# mig-4 – Oxidoreductase in Neurospora crassa

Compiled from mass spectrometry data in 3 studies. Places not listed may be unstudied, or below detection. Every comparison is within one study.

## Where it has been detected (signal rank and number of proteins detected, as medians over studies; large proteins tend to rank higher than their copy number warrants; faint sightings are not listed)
• conidia	rank 26 of 3600 (1 study)
• cultured cells	rank 500 of 3200 (2 studies, 450 to 540)
• mycelium	rank 540 of 3600 (1 study)